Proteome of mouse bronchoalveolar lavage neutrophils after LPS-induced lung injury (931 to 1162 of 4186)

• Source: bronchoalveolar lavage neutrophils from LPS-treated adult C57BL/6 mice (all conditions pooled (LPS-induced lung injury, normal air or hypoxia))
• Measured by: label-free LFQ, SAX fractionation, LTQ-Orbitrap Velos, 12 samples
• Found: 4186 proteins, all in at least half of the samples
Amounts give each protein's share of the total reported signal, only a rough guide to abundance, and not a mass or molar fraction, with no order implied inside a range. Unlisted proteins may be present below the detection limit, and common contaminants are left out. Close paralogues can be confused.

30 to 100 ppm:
{"Gene": "Aars1", "Protein name": "Alanine--tRNA ligase, cytoplasmic"}
{"Gene": "Abi1", "Protein name": "Abl interactor 1"}
{"Gene": "Acap2", "Protein name": "Arf-GAP with coiled-coil, ANK repeat and PH domain-containing protein 2"}
{"Gene": "Acot9", "Protein name": "Acyl-coenzyme A thioesterase 9, mitochondrial"}
{"Gene": "Ahctf1", "Protein name": "Protein ELYS"}
{"Gene": "Aifm1", "Protein name": "Apoptosis-inducing factor 1, mitochondrial"}
{"Gene": "Aimp1", "Protein name": "Aminoacyl tRNA synthase complex-interacting multifunctional protein 1"}
{"Gene": "Ankfy1", "Protein name": "Rabankyrin-5"}
{"Gene": "Ankrd13a", "Protein name": "Ankyrin repeat domain-containing protein 13A"}
{"Gene": "Ap1g1", "Protein name": "AP-1 complex subunit gamma-1"}
{"Gene": "Ap2a1", "Protein name": "AP-2 complex subunit alpha-1"}
{"Gene": "Ap3b1", "Protein name": "AP-3 complex subunit beta-1"}
{"Gene": "Ap3d1", "Protein name": "AP-3 complex subunit delta-1"}
{"Gene": "Ap3m1", "Protein name": "AP-3 complex subunit mu-1"}
{"Gene": "Apeh", "Protein name": "Acylamino-acid-releasing enzyme"}
{"Gene": "Apex1", "Protein name": "DNA repair nuclease/redox regulator APEX1"}
{"Gene": "Arap1", "Protein name": "Arf-GAP with Rho-GAP domain, ANK repeat and PH domain-containing protein 1"}
{"Gene": "Arf5", "Protein name": "ADP-ribosylation factor 5"}
{"Gene": "Arf6", "Protein name": "ADP-ribosylation factor 6"}
{"Gene": "Arfgef2", "Protein name": "Brefeldin A-inhibited guanine nucleotide-exchange protein 2"}
{"Gene": "Arg2", "Protein name": "Arginase-2, mitochondrial"}
{"Gene": "Arpc3", "Protein name": "Actin-related protein 2/3 complex subunit 3"}
{"Gene": "Atl3", "Protein name": "Atlastin-3"}
{"Gene": "Atp5pb", "Protein name": "ATP synthase peripheral stalk subunit b, mitochondrial"}
{"Gene": "Atp5po", "Protein name": "ATP synthase peripheral stalk subunit OSCP, mitochondrial"}
{"Gene": "Bcat2", "Protein name": "Branched-chain-amino-acid aminotransferase, mitochondrial"}
{"Gene": "Blvra", "Protein name": "Biliverdin reductase A"}
{"Gene": "Bmx", "Protein name": "Cytoplasmic tyrosine-protein kinase BMX"}
{"Gene": "Bri3bp", "Protein name": "BRI3-binding protein"}
{"Gene": "Btk", "Protein name": "Tyrosine-protein kinase BTK"}
{"Gene": "Bzw1", "Protein name": "eIF5-mimic protein 2"}
{"Gene": "C5ar1", "Protein name": "C5a anaphylatoxin chemotactic receptor 1"}
{"Gene": "Ccar1", "Protein name": "Cell division cycle and apoptosis regulator protein 1"}
{"Gene": "Chil4", "Protein name": "Chitinase-like protein 4"}
{"Gene": "Ckap5", "Protein name": "Cytoskeleton-associated protein 5"}
{"Gene": "Cmtr1", "Protein name": "Cap-specific mRNA (nucleoside-2'-O-)-methyltransferase 1"}
{"Gene": "Cnot1", "Protein name": "CCR4-NOT transcription complex subunit 1"}
{"Gene": "Cops5", "Protein name": "COP9 signalosome complex subunit 5"}
{"Gene": "Cops6", "Protein name": "COP9 signalosome complex subunit 6"}
{"Gene": "Coro1c", "Protein name": "Coronin-1C"}
{"Gene": "Crlf3", "Protein name": "Cytokine receptor-like factor 3"}
{"Gene": "Ctbp1", "Protein name": "C-terminal-binding protein 1"}
{"Gene": "Ctps2", "Protein name": "CTP synthase 2"}
{"Gene": "Ctsh", "Protein name": "Pro-cathepsin H"}
{"Gene": "Cxcr2", "Protein name": "C-X-C chemokine receptor type 2"}
{"Gene": "Cyb5r3", "Protein name": "NADH-cytochrome b5 reductase 3"}
{"Gene": "Cyb5r4", "Protein name": "Cytochrome b5 reductase 4"}
{"Gene": "Ddx19a", "Protein name": "ATP-dependent RNA helicase DDX19A"}
{"Gene": "Dera", "Protein name": "Deoxyribose-phosphate aldolase"}
{"Gene": "Dgkz", "Protein name": "Diacylglycerol kinase zeta"}
{"Gene": "Dhrs1", "Protein name": "Dehydrogenase/reductase SDR family member 1"}
{"Gene": "Dld", "Protein name": "Dihydrolipoyl dehydrogenase, mitochondrial"}
{"Gene": "Dnaja2", "Protein name": "DnaJ homolog subfamily A member 2"}
{"Gene": "Dnajc9", "Protein name": "DnaJ homolog subfamily C member 9"}
{"Gene": "Dync1i2", "Protein name": "Cytoplasmic dynein 1 intermediate chain 2"}
{"Gene": "Echs1", "Protein name": "Enoyl-CoA hydratase, mitochondrial"}
{"Gene": "Eea1", "Protein name": "Early endosome antigen 1"}
{"Gene": "Eif3g", "Protein name": "Eukaryotic translation initiation factor 3 subunit G"}
{"Gene": "Eif3i", "Protein name": "Eukaryotic translation initiation factor 3 subunit I"}
{"Gene": "Eif3j1/Eif3j2", "Protein name": "Eukaryotic translation initiation factor 3 subunit J-A"}
{"Gene": "Eif3m", "Protein name": "Eukaryotic translation initiation factor 3 subunit M"}
{"Gene": "Eif4e", "Protein name": "Eukaryotic translation initiation factor 4E"}
{"Gene": "Eif4h", "Protein name": "Eukaryotic translation initiation factor 4H"}
{"Gene": "Eif5", "Protein name": "Eukaryotic translation initiation factor 5"}
{"Gene": "Erap1", "Protein name": "Endoplasmic reticulum aminopeptidase 1"}
{"Gene": "Erp29", "Protein name": "Endoplasmic reticulum resident protein 29"}
{"Gene": "Ewsr1", "Protein name": "RNA-binding protein EWS"}
{"Gene": "Farsb", "Protein name": "Phenylalanine--tRNA ligase beta subunit"}
{"Gene": "Fbp1", "Protein name": "Fructose-1,6-bisphosphatase 1"}
{"Gene": "Fgd3", "Protein name": "FYVE, RhoGEF and PH domain-containing protein 3"}
{"Gene": "Fkbp15", "Protein name": "FK506-binding protein 15"}
{"Gene": "Fkbp2", "Protein name": "Peptidyl-prolyl cis-trans isomerase FKBP2"}
{"Gene": "Fkbp4", "Protein name": "Peptidyl-prolyl cis-trans isomerase FKBP4"}
{"Gene": "Fubp1", "Protein name": "Far upstream element-binding protein 1"}
{"Gene": "Gars1", "Protein name": "Glycine--tRNA ligase"}
{"Gene": "Gbp2", "Protein name": "Guanylate-binding protein 2"}
{"Gene": "Gcn1", "Protein name": "Stalled ribosome sensor GCN1"}
{"Gene": "Gfus", "Protein name": "GDP-L-fucose synthase"}
{"Gene": "Git2", "Protein name": "GIT ArfGAP 2"}
{"Gene": "Golga5", "Protein name": "Golgin subfamily A member 5"}
{"Gene": "Golim4", "Protein name": "Golgi integral membrane protein 4"}
{"Gene": "Gsto1", "Protein name": "Glutathione S-transferase omega-1"}
{"Gene": "Gtpbp1", "Protein name": "GTP-binding protein 1"}
{"Gene": "H3-3a/H3-5", "Protein name": "Histone H3.3"}
{"Gene": "H3c1", "Protein name": "Histone H3.1"}
{"Gene": "Herc4", "Protein name": "Probable E3 ubiquitin-protein ligase HERC4"}
{"Gene": "Hnrnpr", "Protein name": "Heterogeneous nuclear ribonucleoprotein Q"}
{"Gene": "Hook3", "Protein name": "Protein Hook homolog 3"}
{"Gene": "Hsd17b4", "Protein name": "Peroxisomal multifunctional enzyme type 2"}
{"Gene": "Ide", "Protein name": "Insulin-degrading enzyme"}
{"Gene": "Ilf3", "Protein name": "Interleukin enhancer-binding factor 3"}
{"Gene": "Immt", "Protein name": "MICOS complex subunit Mic60"}
{"Gene": "Impa2", "Protein name": "Inositol monophosphatase 2"}
{"Gene": "Itpa", "Protein name": "Inosine triphosphate pyrophosphatase"}
{"Gene": "Kcnab2", "Protein name": "Voltage-gated potassium channel subunit beta-2"}
{"Gene": "Khdrbs1", "Protein name": "KH domain-containing, RNA-binding, signal transduction-associated protein 1"}
{"Gene": "Kpna3", "Protein name": "Importin subunit alpha-4"}
{"Gene": "Kras", "Protein name": "GTPase KRas"}
{"Gene": "Lasp1", "Protein name": "LIM and SH3 domain protein 1"}
{"Gene": "Lgals1", "Protein name": "Galectin-1"}
{"Gene": "Limd2", "Protein name": "LIM domain-containing protein 2"}
{"Gene": "Lman1", "Protein name": "Protein ERGIC-53"}
{"Gene": "Lnpep", "Protein name": "Leucyl-cystinyl aminopeptidase"}
{"Gene": "Lsm2", "Protein name": "U6 snRNA-associated Sm-like protein LSm2"}
{"Gene": "Map2k1", "Protein name": "Dual specificity mitogen-activated protein kinase kinase 1"}
{"Gene": "Mapkapk3", "Protein name": "MAP kinase-activated protein kinase 3"}
{"Gene": "Mark2", "Protein name": "Serine/threonine-protein kinase MARK2"}
{"Gene": "Mars1", "Protein name": "Methionine--tRNA ligase, cytoplasmic"}
{"Gene": "Matr3", "Protein name": "Matrin-3"}
{"Gene": "Mboat7", "Protein name": "Membrane-bound acylglycerophosphatidylinositol O-acyltransferase MBOAT7"}
{"Gene": "Mcemp1", "Protein name": "Mast cell-expressed membrane protein 1"}
{"Gene": "Mcu", "Protein name": "Calcium uniporter protein, mitochondrial"}
{"Gene": "Me2", "Protein name": "NAD-dependent malic enzyme, mitochondrial"}
{"Gene": "Mki67", "Protein name": "Proliferation marker protein Ki-67"}
{"Gene": "Mmp25", "Protein name": "Matrix metalloproteinase-25"}
{"Gene": "Mocos", "Protein name": "Molybdenum cofactor sulfurase"}
{"Gene": "Mov10", "Protein name": "Putative helicase MOV-10"}
{"Gene": "Mthfd1l", "Protein name": "Monofunctional C1-tetrahydrofolate synthase, mitochondrial"}
{"Gene": "Myo5a", "Protein name": "Unconventional myosin-Va"}
{"Gene": "Ncapd2", "Protein name": "Condensin complex subunit 1"}
{"Gene": "Nceh1", "Protein name": "Neutral cholesterol ester hydrolase 1"}
{"Gene": "Nck1", "Protein name": "SH2/SH3 adapter protein Nck1"}
{"Gene": "Nfkb1", "Protein name": "Nuclear factor NF-kappa-B p105 subunit"}
{"Gene": "Nnt", "Protein name": "NAD(P) transhydrogenase, mitochondrial"}
{"Gene": "Nop58", "Protein name": "Nucleolar protein 58"}
{"Gene": "Nrbp1", "Protein name": "Nuclear receptor-binding protein"}
{"Gene": "Nucb2", "Protein name": "Nucleobindin-2"}
{"Gene": "Nudc", "Protein name": "Nuclear migration protein nudC"}
{"Gene": "Nudt21", "Protein name": "Cleavage and polyadenylation specificity factor subunit 5"}
{"Gene": "Nup155", "Protein name": "Nuclear pore complex protein Nup155"}
{"Gene": "Oas1a", "Protein name": "2'-5'-oligoadenylate synthase 1A"}
{"Gene": "Ogdh", "Protein name": "2-oxoglutarate dehydrogenase complex component E1"}
{"Gene": "Ogt", "Protein name": "UDP-N-acetylglucosamine--peptide N-acetylglucosaminyltransferase 110 kDa subunit"}
{"Gene": "Ola1", "Protein name": "Obg-like ATPase 1"}
{"Gene": "Osbpl8", "Protein name": "Oxysterol-binding protein-related protein 8"}
{"Gene": "P10404", "Protein name": "MLV-related proviral Env polyprotein"}
{"Gene": "Pacs1", "Protein name": "Phosphofurin acidic cluster sorting protein 1"}
{"Gene": "Pcmt1", "Protein name": "Protein-L-isoaspartate(D-aspartate) O-methyltransferase"}
{"Gene": "Pdcd6", "Protein name": "Programmed cell death protein 6"}
{"Gene": "Pdhb", "Protein name": "Pyruvate dehydrogenase E1 component subunit beta, mitochondrial"}
{"Gene": "Pdlim5", "Protein name": "PDZ and LIM domain protein 5"}
{"Gene": "Pds5b", "Protein name": "Sister chromatid cohesion protein PDS5 homolog B"}
{"Gene": "Pfkl", "Protein name": "ATP-dependent 6-phosphofructokinase, liver type"}
{"Gene": "Phb1", "Protein name": "Prohibitin 1"}
{"Gene": "Picalm", "Protein name": "Phosphatidylinositol-binding clathrin assembly protein"}
{"Gene": "Pik3cg", "Protein name": "Phosphatidylinositol 4,5-bisphosphate 3-kinase catalytic subunit gamma isoform"}
{"Gene": "Plaur", "Protein name": "Urokinase plasminogen activator surface receptor"}
{"Gene": "Plekho2", "Protein name": "Pleckstrin homology domain-containing family O member 2"}
{"Gene": "Plscr1", "Protein name": "Phospholipid scramblase 1"}
{"Gene": "Polr2a", "Protein name": "DNA-directed RNA polymerase II subunit RPB1"}
{"Gene": "Ppp3r1", "Protein name": "Calcineurin subunit B type 1"}
{"Gene": "Ppp4c", "Protein name": "Serine/threonine-protein phosphatase 4 catalytic subunit"}
{"Gene": "Ppp6c", "Protein name": "Serine/threonine-protein phosphatase 6 catalytic subunit"}
{"Gene": "Ppp6r3", "Protein name": "Serine/threonine-protein phosphatase 6 regulatory subunit 3"}
{"Gene": "Prkcsh", "Protein name": "Glucosidase 2 subunit beta"}
{"Gene": "Psma2", "Protein name": "Proteasome subunit alpha type-2"}
{"Gene": "Psmc4", "Protein name": "26S proteasome regulatory subunit 6B"}
{"Gene": "Pspc1", "Protein name": "Paraspeckle component 1"}
{"Gene": "Pstpip2", "Protein name": "Proline-serine-threonine phosphatase-interacting protein 2"}
{"Gene": "Ptpn7", "Protein name": "Tyrosine-protein phosphatase non-receptor type 7"}
{"Gene": "Ptpre", "Protein name": "Receptor-type tyrosine-protein phosphatase epsilon"}
{"Gene": "Puf60", "Protein name": "Poly(U)-binding-splicing factor PUF60"}
{"Gene": "Pzp", "Protein name": "Pregnancy zone protein"}
{"Gene": "Rab1a", "Protein name": "small monomeric GTPase"}
{"Gene": "Rab4b", "Protein name": "Ras-related protein Rab-4B"}
{"Gene": "Rab5b", "Protein name": "Ras-related protein Rab-5B"}
{"Gene": "Rad21", "Protein name": "Double-strand-break repair protein rad21 homolog"}
{"Gene": "Ranbp1", "Protein name": "Ran-specific GTPase-activating protein"}
{"Gene": "Rangap1", "Protein name": "Ran GTPase-activating protein 1"}
{"Gene": "Rap1gap2", "Protein name": "Rap1 GTPase-activating protein 2"}
{"Gene": "Rap1gds1", "Protein name": "Rap1 GTPase-GDP dissociation stimulator 1"}
{"Gene": "Rasgrp2", "Protein name": "RAS guanyl-releasing protein 2"}
{"Gene": "Rbm3", "Protein name": "RNA-binding protein 3"}
{"Gene": "Rbm39", "Protein name": "RNA-binding protein 39"}
{"Gene": "Rbm8a", "Protein name": "RNA-binding protein 8A"}
{"Gene": "Rgs18", "Protein name": "Regulator of G-protein signaling 18"}
{"Gene": "Rock2", "Protein name": "Rho-associated protein kinase 2"}
{"Gene": "Rpl13a", "Protein name": "Large ribosomal subunit protein uL13"}
{"Gene": "Rpl14", "Protein name": "Large ribosomal subunit protein eL14"}
{"Gene": "Rpl15", "Protein name": "Large ribosomal subunit protein eL15"}
{"Gene": "Rpl19", "Protein name": "Large ribosomal subunit protein eL19"}
{"Gene": "Rpl23", "Protein name": "Large ribosomal subunit protein uL14"}
{"Gene": "Rpl27a", "Protein name": "Large ribosomal subunit protein uL15"}
{"Gene": "Rps12", "Protein name": "Small ribosomal subunit protein eS12"}
{"Gene": "Rps6", "Protein name": "Small ribosomal subunit protein eS6"}
{"Gene": "Rps6ka3", "Protein name": "Ribosomal protein S6 kinase alpha-3"}
{"Gene": "Rps7", "Protein name": "Small ribosomal subunit protein eS7"}
{"Gene": "Rrbp1", "Protein name": "Ribosome-binding protein 1"}
{"Gene": "Sdha", "Protein name": "Succinate dehydrogenase [ubiquinone] flavoprotein subunit, mitochondrial"}
{"Gene": "Sec22b", "Protein name": "Vesicle-trafficking protein SEC22b"}
{"Gene": "Sec24c", "Protein name": "SEC24 homolog C, COPII coat complex component"}
{"Gene": "Sec31a", "Protein name": "Protein transport protein Sec31A"}
{"Gene": "Sec61a1", "Protein name": "Protein transport protein Sec61 subunit alpha isoform 1"}
{"Gene": "Sephs1", "Protein name": "Selenide, water dikinase 1"}
{"Gene": "Sipa1", "Protein name": "Signal-induced proliferation-associated protein 1"}
{"Gene": "Sirt2", "Protein name": "NAD-dependent protein deacetylase sirtuin-2"}
{"Gene": "Slc25a11", "Protein name": "Mitochondrial 2-oxoglutarate/malate carrier protein"}
{"Gene": "Slc3a2", "Protein name": "Amino acid transporter heavy chain SLC3A2"}
{"Gene": "Smarcc2", "Protein name": "SWI/SNF complex subunit SMARCC2"}
{"Gene": "Smarcd2", "Protein name": "SWI/SNF-related matrix-associated actin-dependent regulator of chromatin subfamily D member 2"}
{"Gene": "Smchd1", "Protein name": "Structural maintenance of chromosomes flexible hinge domain-containing protein 1"}
{"Gene": "Snap23", "Protein name": "Synaptosomal-associated protein 23"}
{"Gene": "Snrnp70", "Protein name": "U1 small nuclear ribonucleoprotein 70 kDa"}
{"Gene": "Snx1", "Protein name": "Sorting nexin-1"}
{"Gene": "Sod2", "Protein name": "Superoxide dismutase [Mn], mitochondrial"}
{"Gene": "Spcs2", "Protein name": "Signal peptidase complex subunit 2"}
{"Gene": "Sqstm1", "Protein name": "Sequestosome-1"}
{"Gene": "Srm", "Protein name": "Spermidine synthase"}
{"Gene": "Srp72", "Protein name": "Signal recognition particle subunit SRP72"}
{"Gene": "Srsf4", "Protein name": "Serine/arginine-rich splicing factor 4"}
{"Gene": "Stag2", "Protein name": "Cohesin subunit SA-2"}
{"Gene": "Stfa1", "Protein name": "Stefin-1"}
{"Gene": "Stmn1", "Protein name": "Stathmin"}
{"Gene": "Stx7", "Protein name": "Syntaxin-7"}
{"Gene": "Taok3", "Protein name": "Serine/threonine-protein kinase TAO3"}
{"Gene": "Tap2", "Protein name": "Antigen peptide transporter 2"}
{"Gene": "Tecr", "Protein name": "Very-long-chain enoyl-CoA reductase"}
{"Gene": "Thbs1", "Protein name": "Thrombospondin-1"}
{"Gene": "Tm9sf2", "Protein name": "Transmembrane 9 superfamily member 2"}
{"Gene": "Tm9sf3", "Protein name": "Transmembrane 9 superfamily member 3"}
{"Gene": "Tmcc1", "Protein name": "Transmembrane and coiled-coil domains protein 1"}
{"Gene": "Tmem30a", "Protein name": "Cell cycle control protein 50A"}
{"Gene": "Tom1", "Protein name": "Target of Myb1 membrane trafficking protein"}
{"Gene": "Tufm", "Protein name": "Elongation factor Tu, mitochondrial"}
{"Gene": "Txndc17", "Protein name": "Thioredoxin domain-containing protein 17"}
{"Gene": "Uba7", "Protein name": "Ubiquitin-like modifier-activating enzyme 7"}
{"Gene": "Ube2k", "Protein name": "Ubiquitin-conjugating enzyme E2 K"}
{"Gene": "Uchl5", "Protein name": "Ubiquitin carboxyl-terminal hydrolase isozyme L5"}
{"Gene": "Ugdh", "Protein name": "UDP-glucose 6-dehydrogenase"}
{"Gene": "Usp15", "Protein name": "Ubiquitin carboxyl-terminal hydrolase 15"}
{"Gene": "Vps29", "Protein name": "Vacuolar protein sorting-associated protein 29"}
{"Gene": "Wars1", "Protein name": "Tryptophan--tRNA ligase, cytoplasmic"}